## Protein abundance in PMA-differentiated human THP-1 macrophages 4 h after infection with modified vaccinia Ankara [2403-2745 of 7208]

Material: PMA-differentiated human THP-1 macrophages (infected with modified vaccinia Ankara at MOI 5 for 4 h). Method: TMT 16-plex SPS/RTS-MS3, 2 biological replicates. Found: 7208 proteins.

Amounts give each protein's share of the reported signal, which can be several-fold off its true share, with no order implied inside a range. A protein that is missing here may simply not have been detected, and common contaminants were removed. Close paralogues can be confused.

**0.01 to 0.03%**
Aladin (AAAS) [Q9NRG9]; L-aminoadipate-semialdehyde dehydrogenase-phosphopantetheinyl transferase (AASDHPPT) [Q9NRN7]; Protein AATF (AATF) [Q9NY61]; Phospholipid-transporting ATPase ABCA1 (ABCA1) [O95477]; Iron-sulfur clusters transporter ABCB7, mitochondrial (ABCB7) [O75027]; ATP-binding cassette sub-family D member 1 (ABCD1) [P33897]; ATP-binding cassette sub-family D member 3 (ABCD3) [P28288]; ATP-binding cassette sub-family F member 3 (ABCF3) [Q9NUQ8]; Acetyl-CoA carboxylase 2 (ACACB) [O00763]; Acetyl-CoA acetyltransferase, cytosolic (ACAT2) [Q9BWD1]; Cytosolic acyl coenzyme A thioester hydrolase (ACOT7) [O00154]; Low molecular weight phosphotyrosine protein phosphatase (ACP1) [P24666]; Prostatic acid phosphatase (ACP3) [P15309]; Disintegrin and metalloproteinase domain-containing protein 9 (ADAM9) [Q13443]; RAC-alpha serine/threonine-protein kinase (AKT1) [P31749]; Fructose-bisphosphate aldolase C (ALDOC) [P09972]; Serine/threonine-protein phosphatase 6 regulatory ankyrin repeat subunit B (ANKRD44) [Q8N8A2]; Acidic leucine-rich nuclear phosphoprotein 32 family member E (ANP32E) [Q9BTT0]; AP-2 complex subunit sigma (AP2S1) [P53680]; ADP-ribosylation factor GTPase-activating protein 2 (ARFGAP2) [Q8N6H7]; Rho guanine nucleotide exchange factor 7 (ARHGEF7) [Q14155]; E3 ubiquitin-protein ligase ARIH1 (ARIH1) [Q9Y4X5]; Armadillo repeat-containing protein 8 (ARMC8) [Q8IUR7]; Actin-related protein 2/3 complex subunit 5-like protein (ARPC5L) [Q9BPX5]; Arylsulfatase B (ARSB) [P15848].
Acid ceramidase (ASAH1) [Q13510]; Asparagine synthetase [glutamine-hydrolyzing] (ASNS) [P08243]; Cysteine protease ATG4B (ATG4B) [Q9Y4P1]; ATP synthase F(0) complex subunit g, mitochondrial (ATP5MG) [O75964]; Transcriptional regulator ATRX (ATRX) [P46100]; Ataxin-3 (ATXN3) [P54252]; Protein bicaudal D homolog 1 (BICD1) [Q96G01]; BRO1 domain-containing protein BROX (BROX) [Q5VW32]; Ester hydrolase C11orf54 (C11orf54) [Q9H0W9]; Complement C4-A (C4A) [P0C0L4]; Calcium/calmodulin-dependent protein kinase type 1D (CAMK1D) [Q8IU85]; Carbonyl reductase [NADPH] 3 (CBR3) [O75828]; Coiled-coil and C2 domain-containing protein 1A (CC2D1A) [Q6P1N0]; Cyclin-dependent kinase 13 (CDK13) [Q14004]; CDKN2A-interacting protein (CDKN2AIP) [Q9NXV6]; Centrosomal protein of 128 kDa (CEP128) [Q6ZU80]; Ceramide transfer protein (CERT1) [Q9Y5P4]; Charged multivesicular body protein 1b (CHMP1B) [Q7LBR1]; Calcineurin B homologous protein 1 (CHP1) [Q99653]; Chloride channel CLIC-like protein 1 (CLCC1) [Q96S66]; Clathrin interactor 1 (CLINT1) [Q14677]; Protein CMSS1 (CMSS1) [Q9BQ75]; Cap-specific mRNA (nucleoside-2'-O-)-methyltransferase 1 (CMTR1) [Q8N1G2]; Conserved oligomeric Golgi complex subunit 4 (COG4) [Q9H9E3]; Conserved oligomeric Golgi complex subunit 5 (COG5) [Q9UP83].
COP9 signalosome complex subunit 3 (COPS3) [Q9UNS2]; COP9 signalosome complex subunit 6 (COPS6) [Q7L5N1]; Cytochrome c oxidase subunit 5B, mitochondrial (COX5B) [P10606]; Carboxypeptidase M (CPM) [P14384]; Crk-like protein (CRKL) [P46109]; Casein kinase I isoform alpha (CSNK1A1) [P48729]; Cysteine and glycine-rich protein 1 (CSRP1) [P21291]; C-terminal-binding protein 2 (CTBP2) [P56545]; Catenin beta-1 (CTNNB1) [P35222]; Procathepsin L (CTSL) [P07711]; Homeobox protein cut-like 1 (CUX1) [P39880]; NADPH oxidase 2 (CYBB) [P04839]; DAZ-associated protein 1 (DAZAP1) [Q96EP5]; Drebrin (DBN1) [Q16643]; DDB1- and CUL4-associated factor 8 (DCAF8) [Q5TAQ9]; Dynactin subunit 1 (DCTN1) [Q14203]; ATP-dependent RNA helicase DDX39A (DDX39A) [O00148]; ATP-dependent RNA helicase DDX50 (DDX50) [Q9BQ39]; Probable ATP-dependent RNA helicase DDX52 (DDX52) [Q9Y2R4]; Probable ATP-dependent RNA helicase DDX56 (DDX56) [Q9NY93]; Density-regulated protein (DENR) [O43583]; Deoxyribose-phosphate aldolase (DERA) [Q9Y315]; Probable ATP-dependent RNA helicase DHX37 (DHX37) [Q8IY37]; Pre-mRNA-splicing factor ATP-dependent RNA helicase PRP16 (DHX38) [Q92620]; Disco-interacting protein 2 homolog B (DIP2B) [Q9P265].
Dedicator of cytokinesis protein 4 (DOCK4) [Q8N1I0]; Histone-lysine N-methyltransferase, H3 lysine-79 specific (DOT1L) [Q8TEK3]; Probable rRNA-processing protein EBP2 (EBNA1BP2) [Q99848]; Endonuclease/exonuclease/phosphatase family domain-containing protein 1 (EEPD1) [Q7L9B9]; Eukaryotic translation initiation factor 1A, X-chromosomal (EIF1AX) [P47813]; eIF-2-alpha kinase GCN2 (EIF2AK4) [Q9P2K8]; Eukaryotic translation initiation factor 2D (EIF2D) [P41214]; Eukaryotic translation initiation factor 6 (EIF6) [P56537]; ETS-related transcription factor Elf-1 (ELF1) [P32519]; ELMO domain-containing protein 2 (ELMOD2) [Q8IZ81]; Embigin (EMB) [Q6PCB8]; Echinoderm microtubule-associated protein-like 3 (EML3) [Q32P44]; Endoglin (ENG) [P17813]; E1A-binding protein p400 (EP400) [Q96L91]; Epsin-1 (EPN1) [Q9Y6I3]; Epidermal growth factor receptor kinase substrate 8 (EPS8) [Q12929]; Erbin (ERBIN) [Q96RT1]; ELKS/Rab6-interacting/CAST family member 1 (ERC1) [Q8IUD2]; DNA excision repair protein ERCC-6 (ERCC6) [Q03468]; Endoplasmic reticulum lectin 1 (ERLEC1) [Q96DZ1]; Protein FAM50A (FAM50A) [Q14320]; Protein FAM91A1 (FAM91A1) [Q658Y4]; F-box/LRR-repeat protein 18 (FBXL18) [Q96ME1]; Tyrosine-protein kinase Fgr (FGR) [P09769]; FLYWCH family member 2 (FLYWCH2) [Q96CP2].
Protein farnesyltransferase/geranylgeranyltransferase type-1 subunit alpha (FNTA) [P49354]; Forkhead box protein K1 (FOXK1) [P85037]; FYVE and coiled-coil domain-containing protein 1 (FYCO1) [Q9BQS8]; GA-binding protein alpha chain (GABPA) [Q06546]; N-acetylgalactosaminyltransferase 7 (GALNT7) [Q86SF2]; GRIP and coiled-coil domain-containing protein 1 (GCC1) [Q96CN9]; Ganglioside-induced differentiation-associated protein 2 (GDAP2) [Q9NXN4]; GDP-L-fucose synthase (GFUS) [Q13630]; GRB10-interacting GYF protein 2 (GIGYF2) [Q6Y7W6]; Beta-galactosidase (GLB1) [P16278]; Golgi apparatus protein 1 (GLG1) [Q92896]; Glomulin (GLMN) [Q92990]; GDP-mannose 4,6 dehydratase (GMDS) [O60547]; Glia maturation factor beta (GMFB) [P60983]; Nucleolar GTP-binding protein 2 (GNL2) [Q13823]; Golgi SNAP receptor complex member 1 (GOSR1) [O95249]; Aspartate aminotransferase, cytoplasmic (GOT1) [P17174]; G-patch domain and KOW motifs-containing protein (GPKOW) [Q92917]; Putative GTP-binding protein 6 (GTPBP6) [O43824]; Beta-glucuronidase (GUSB) [P08236]; Hepatoma-derived growth factor-related protein 2 (HDGFL2) [Q7Z4V5]; Transcription factor HIVEP3 (HIVEP3) [Q5T1R4]; 3-hydroxy-3-methylglutaryl-coenzyme A reductase (HMGCR) [P04035]; Histamine N-methyltransferase (HNMT) [P50135]; Heterogeneous nuclear ribonucleoprotein A0 (HNRNPA0) [Q13151].
Heterogeneous nuclear ribonucleoprotein F (HNRNPF) [P52597]; Heparan sulfate 2-O-sulfotransferase 1 (HS2ST1) [Q7LGA3]; Hsp70-binding protein 1 (HSPBP1) [Q9NZL4]; Intercellular adhesion molecule 1 (ICAM1) [P05362]; NF-kappa-B essential modulator (IKBKG) [Q9Y6K9]; Interleukin-1 receptor antagonist protein (IL1RN) [P18510]; 2-hydroxyacyl-CoA lyase 2 (ILVBL) [A1L0T0]; Insulin receptor (INSR) [P06213]; Integrator complex subunit 12 (INTS12) [Q96CB8]; Integrator complex subunit 8 (INTS8) [Q75QN2]; Interferon regulatory factor 5 (IRF5) [Q13568]; Insulin receptor substrate 2 (IRS2) [Q9Y4H2]; Iron-sulfur cluster assembly enzyme ISCU (ISCU) [Q9H1K1]; Inositol-trisphosphate 3-kinase B (ITPKB) [P27987]; Tyrosine-protein kinase JAK1 (JAK1) [P23458]; Lysine-specific histone demethylase 1A (KDM1A) [O60341]; Lysine-specific demethylase 5B (KDM5B) [Q9UGL1]; Kinesin-like protein KIF14 (KIF14) [Q15058]; Ragulator complex protein LAMTOR1 (LAMTOR1) [Q6IAA8]; Lymphocyte cytosolic protein 2 (LCP2) [Q13094]; LIM domain and actin-binding protein 1 (LIMA1) [Q9UHB6]; LIM domain-containing protein 1 (LIMD1) [Q9UGP4]; Lon protease homolog 2, peroxisomal (LONP2) [Q86WA8]; Lipoprotein lipase (LPL) [P06858]; Volume-regulated anion channel subunit LRRC8A (LRRC8A) [Q8IWT6].
E3 ubiquitin-protein ligase LRSAM1 (LRSAM1) [Q6UWE0]; Melanoma-associated antigen B2 (MAGEB2) [O15479]; Mitogen-activated protein kinase 3 (MAPK3) [P27361]; MAP kinase-activated protein kinase 3 (MAPKAPK3) [Q16644]; Microtubule-associated protein RP/EB family member 3 (MAPRE3) [Q9UPY8]; Meiosis regulator and mRNA stability factor 1 (MARF1) [Q9Y4F3]; Methylcrotonoyl-CoA carboxylase subunit alpha, mitochondrial (MCCC1) [Q96RQ3]; Germinal-center associated nuclear protein (MCM3AP) [O60318]; Calcium uniporter protein, mitochondrial (MCU) [Q8NE86]; NADP-dependent malic enzyme, mitochondrial (ME3) [Q16798]; Mediator of RNA polymerase II transcription subunit 15 (MED15) [Q96RN5]; Mediator of RNA polymerase II transcription subunit 24 (MED24) [O75448]; 7SK snRNA methylphosphate capping enzyme (MEPCE) [Q7L2J0]; Alpha-1,3-mannosyl-glycoprotein 2-beta-N-acetylglucosaminyltransferase (MGAT1) [P26572]; E3 ubiquitin-protein ligase MIB1 (MIB1) [Q86YT6]; Macrophage migration inhibitory factor (MIF) [P14174]; Multiple inositol polyphosphate phosphatase 1 (MINPP1) [Q9UNW1]; Protein MIX23 (MIX23) [Q4VC31]; ATPase MORC2 (MORC2) [Q9Y6X9]; DNA-3-methyladenine glycosylase (MPG) [P29372]; Myosin phosphatase Rho-interacting protein (MPRIP) [Q6WCQ1]; Large ribosomal subunit protein bL12m (MRPL12) [P52815]; Large ribosomal subunit protein mL37 (MRPL37) [Q9BZE1]; Large ribosomal subunit protein mL38 (MRPL38) [Q96DV4]; Large ribosomal subunit protein mL45 (MRPL45) [Q9BRJ2].
Small ribosomal subunit protein uS10m (MRPS10) [P82664]; Small ribosomal subunit protein mS27 (MRPS27) [Q92552]; Small ribosomal subunit protein mS31 (MRPS31) [Q92665]; Mitochondrial carrier homolog 2 (MTCH2) [Q9Y6C9]; Myotubularin-related protein 12 (MTMR12) [Q9C0I1]; Phosphatidylinositol-3,5-bisphosphate 3-phosphatase MTMR6 (MTMR6) [Q9Y217]; Poly(A) RNA polymerase, mitochondrial (MTPAP) [Q9NVV4]; Metaxin-2 (MTX2) [O75431]; 14k membrane protein (MVA138) [O57232] from Vaccinia virus; EEV membrane protein (MVA147) [O57238] from Vaccinia virus; Profilin (MVA154R) [O57243] from Vaccinia virus; Putative 8.8k protein (MVA156) [A9J0Z1] from Vaccinia virus; Putative 8.5k protein (MVA179) [O57258] from Vaccinia virus; N-alpha-acetyltransferase 25, NatB auxiliary subunit (NAA25) [Q14CX7]; NAD kinase 2, mitochondrial (NADK2) [Q4G0N4]; Condensin complex subunit 2 (NCAPH) [Q15003]; Neurochondrin (NCDN) [Q9UBB6]; Nicastrin (NCSTN) [Q92542]; Nucleoporin NDC1 (NDC1) [Q9BTX1]; NADH dehydrogenase [ubiquinone] 1 beta subcomplex subunit 7 (NDUFB7) [P17568]; Negative elongation factor A (NELFA) [Q9H3P2]; NLR family member X1 (NLRX1) [Q86UT6]; Nucleolar complex protein 2 homolog (NOC2L) [Q9Y3T9]; Nucleolar protein 10 (NOL10) [Q9BSC4]; Nucleolar protein 6 (NOL6) [Q9H6R4].
Nucleolar protein 8 (NOL8) [Q76FK4]; Nucleolar protein 9 (NOP9) [Q86U38]; N-acetylneuraminate lyase (NPL) [Q9BXD5]; Glucocorticoid receptor (NR3C1) [P04150]; Nuclear receptor-binding protein (NRBP1) [Q9UHY1]; Cancer-related nucleoside-triphosphatase (NTPCR) [Q9BSD7]; NudC domain-containing protein 1 (NUDCD1) [Q96RS6]; Nuclear pore complex protein Nup85 (NUP85) [Q9BW27]; Opioid growth factor receptor (OGFR) [Q9NZT2]; Deoxyuridine 5'-triphosphate nucleotidohydrolase (OPG046) [Q76RE7] from Vaccinia virus; Poly(A) polymerase catalytic subunit (OPG063) [O57184] from Vaccinia virus; Late transcription factor 1 (OPG093) [O57198] from Vaccinia virus; Entry-fusion complex associated protein OPG095 (OPG099) [Q76RD2] from Vaccinia virus; Oxysterol-binding protein-related protein 1 (OSBPL1A) [Q9BXW6]; Ubiquitin thioesterase otulin (OTULIN) [Q96BN8]; Inactive ubiquitin thioesterase OTULINL (OTULINL) [Q9NUU6]; Phosphoprotein associated with glycosphingolipid-enriched microdomains 1 (PAG1) [Q9NWQ8]; Programmed cell death protein 5 (PDCD5) [O14737]; 2',5'-phosphodiesterase 12 (PDE12) [Q6L8Q7]; Protein disulfide-isomerase A5 (PDIA5) [Q14554]; Pyridoxal-dependent decarboxylase domain-containing protein 1 (PDXDC1) [Q6P996]; Xaa-Pro dipeptidase (PEPD) [P12955]; Prefoldin subunit 2 (PFDN2) [Q9UHV9]; GPI ethanolamine phosphate transferase 2, catalytic subunit (PIGG) [Q5H8A4]; GPI-anchor transamidase component PIGS (PIGS) [Q96S52].
Phosphatidylinositol 3-kinase regulatory subunit alpha (PIK3R1) [P27986]; Phosphatidylinositol transfer protein alpha isoform (PITPNA) [Q00169]; Pyruvate kinase PKLR (PKLR) [P30613]; DNA polymerase alpha catalytic subunit (POLA1) [P09884]; Liprin-alpha-1 (PPFIA1) [Q13136]; Inositol hexakisphosphate and diphosphoinositol-pentakisphosphate kinase 2 (PPIP5K2) [O43314]; Serine/threonine-protein phosphatase 2A catalytic subunit alpha isoform (PPP2CA) [P67775]; Peptidylprolyl isomerase domain and WD repeat-containing protein 1 (PPWD1) [Q96BP3]; Prolyl endopeptidase-like (PREPL) [Q4J6C6]; 5'-AMP-activated protein kinase catalytic subunit alpha-1 (PRKAA1) [Q13131]; Protein kinase C epsilon type (PRKCE) [Q02156]; Mitochondrial ribonuclease P catalytic subunit (PRORP) [O15091]; Ribose-phosphate pyrophosphokinase 1 (PRPS1) [P60891]; Protein PRRC1 (PRRC1) [Q96M27]; Proteasome subunit beta type-10 (PSMB10) [P40306]; Proteasome subunit beta type-3 (PSMB3) [P49720]; Proteasome subunit beta type-5 (PSMB5) [P28074]; 26S proteasome non-ATPase regulatory subunit 5 (PSMD5) [Q16401]; Proteasome assembly chaperone 1 (PSMG1) [O95456]; Pumilio homolog 1 (PUM1) [Q14671]; Partner of Y14 and mago (PYM1) [Q9BRP8]; Ras-related protein Rab-22A (RAB22A) [Q9UL26]; Ras-related protein Rab-2B (RAB2B) [Q8WUD1]; Ras-related protein Rab-4B (RAB4B) [P61018]; Helicase ARIP4 (RAD54L2) [Q9Y4B4].
RPA-related protein RADX (RADX) [Q6NSI4]; Ras-related protein Rap-2c (RAP2C) [Q9Y3L5]; Retinoblastoma-associated protein (RB1) [P06400]; RanBP-type and C3HC4-type zinc finger-containing protein 1 (RBCK1) [Q9BYM8]; RNA-binding protein 10 (RBM10) [P98175]; RNA-binding protein 33 (RBM33) [Q96EV2]; RNA 3'-terminal phosphate cyclase-like protein (RCL1) [Q9Y2P8]; Transcription factor RelB (RELB) [Q01201]; Mitochondrial Rho GTPase 2 (RHOT2) [Q8IXI1]; Receptor-interacting serine/threonine-protein kinase 2 (RIPK2) [O43353]; Rho family-interacting cell polarization regulator 1 (RIPOR1) [Q6ZS17]; Ribonuclease H2 subunit A (RNASEH2A) [O75792]; Large ribosomal subunit protein eL36 (RPL36) [Q9Y3U8]; Large ribosomal subunit protein P1 (RPLP1) [P05386]; Ribosomal RNA processing protein 1 homolog A (RRP1) [P56182]; Reticulon-4 (RTN4) [Q9NQC3]; RUN and FYVE domain-containing protein 2 (RUFY2) [Q8WXA3]; RWD domain-containing protein 1 (RWDD1) [Q9H446]; Sorting and assembly machinery component 50 homolog (SAMM50) [Q9Y512]; Serine--tRNA ligase, mitochondrial (SARS2) [Q9NP81]; Protein SCAF11 (SCAF11) [Q99590]; Protein transport protein Sec23A (SEC23A) [Q15436]; Splicing factor 3A subunit 2 (SF3A2) [Q15428]; 14-3-3 protein sigma (SFN) [P31947]; SH3 and PX domain-containing protein 2A (SH3PXD2A) [Q5TCZ1].
Mitochondrial dicarboxylate carrier (SLC25A10) [Q9UBX3]; Proton-coupled zinc antiporter SLC30A1 (SLC30A1) [Q9Y6M5]; Schlafen family member 5 (SLFN5) [Q08AF3]; SWI/SNF-related matrix-associated actin-dependent regulator of chromatin subfamily D member 2 (SMARCD2) [Q92925]; SWI/SNF-related matrix-associated actin-dependent regulator of chromatin subfamily E member 1 (SMARCE1) [Q969G3]; Nonsense-mediated mRNA decay factor SMG7 (SMG7) [Q92540]; Nonsense-mediated mRNA decay factor SMG8 (SMG8) [Q8ND04]; U5 small nuclear ribonucleoprotein 40 kDa protein (SNRNP40) [Q96DI7]; Spastin (SPAST) [Q9UBP0]; Sepiapterin reductase (SPR) [P35270]; Serine palmitoyltransferase 1 (SPTLC1) [O15269]; Signal recognition particle 19 kDa protein (SRP19) [P09132]; STAM-binding protein (STAMBP) [O95630]; Stomatin-like protein 2, mitochondrial (STOML2) [Q9UJZ1]; Striatin-interacting protein 1 (STRIP1) [Q5VSL9]; E3 ubiquitin-protein ligase CHIP (STUB1) [Q9UNE7]; Syntaxin-18 (STX18) [Q9P2W9]; SURP and G-patch domain-containing protein 2 (SUGP2) [Q8IX01]; Surfeit locus protein 6 (SURF6) [O75683]; Polycomb protein SUZ12 (SUZ12) [Q15022]; Synapse-associated protein 1 (SYAP1) [Q96A49]; Transforming acidic coiled-coil-containing protein 2 (TACC2) [O95359]; Translational activator of cytochrome c oxidase 1 (TACO1) [Q9BSH4]; Transcription initiation factor TFIID subunit 4 (TAF4) [O00268]; Transport and Golgi organization protein 6 homolog (TANGO6) [Q9C0B7].
Serine/threonine-protein kinase TAO1 (TAOK1) [Q7L7X3]; Antigen peptide transporter 1 (TAP1) [Q03518]; tRNA (guanosine(18)-2'-O)-methyltransferase TARBP1 (TARBP1) [Q13395]; TBC1 domain family member 5 (TBC1D5) [Q92609]; Transcription elongation factor, mitochondrial (TEFM) [Q96QE5]; Transforming growth factor beta-1 proprotein (TGFB1) [P01137]; Transforming growth factor-beta receptor-associated protein 1 (TGFBRAP1) [Q8WUH2]; THO complex subunit 6 (THOC6) [Q86W42]; tRNA (guanine(6)-N(2))-methyltransferase THUMP3 (THUMPD3) [Q9BV44]; Nucleolysin TIAR (TIAL1) [Q01085]; TIP41-like protein (TIPRL) [O75663]; Transmembrane emp24 domain-containing protein 2 (TMED2) [Q15363]; TRAF2 and NCK-interacting protein kinase (TNIK) [Q9UKE5]; Tripeptidyl-peptidase 1 (TPP1) [O14773]; Transformer-2 protein homolog beta (TRA2B) [P62995]; Trafficking protein particle complex subunit 4 (TRAPPC4) [Q9Y296]; Transient receptor potential cation channel subfamily M member 7 (TRPM7) [Q96QT4]; Elongation factor Ts, mitochondrial (TSFM) [P43897]; Twinfilin-1 (TWF1) [Q12792]; Thioredoxin domain-containing protein 11 (TXNDC11) [Q6PKC3]; Thioredoxin domain-containing protein 9 (TXNDC9) [O14530]; Thioredoxin reductase 2, mitochondrial (TXNRD2) [Q9NNW7]; NEDD8-activating enzyme E1 catalytic subunit (UBA3) [Q8TBC4]; Ubiquitin-associated protein 2 (UBAP2) [Q5T6F2]; Ubiquitin-conjugating enzyme E2 variant 2 (UBE2V2) [Q15819].
Ubiquitin recognition factor in ER-associated degradation protein 1 (UFD1) [Q92890]; Vesicle transport protein USE1 (USE1) [Q9NZ43]; Ubiquitin carboxyl-terminal hydrolase 25 (USP25) [Q9UHP3]; Probable U3 small nucleolar RNA-associated protein 11 (UTP11) [Q9Y3A2]; Vacuolar protein sorting-associated protein VTA1 homolog (VTA1) [Q9NP79]; WD repeat and FYVE domain-containing protein 1 (WDFY1) [Q8IWB7]; WD repeat-containing protein 91 (WDR91) [A4D1P6]; Protein Wiz (WIZ) [O95785]; Pre-mRNA-splicing regulator WTAP (WTAP) [Q15007]; Pre-mRNA-splicing factor SYF1 (XAB2) [Q9HCS7]; DNA repair protein XRCC1 (XRCC1) [P18887]; Synaptobrevin homolog YKT6 (YKT6) [O15498]; ATP-dependent zinc metalloprotease YME1L1 (YME1L1) [Q96TA2]; YTH domain-containing protein 1 (YTHDC1) [Q96MU7]; Zinc finger CCCH domain-containing protein 7A (ZC3H7A) [Q8IWR0]; Zinc finger FYVE domain-containing protein 26 (ZFYVE26) [Q68DK2]; Zinc finger MYM-type protein 3 (ZMYM3) [Q14202]; BUB3-interacting and GLEBS motif-containing protein ZNF207 (ZNF207) [O43670].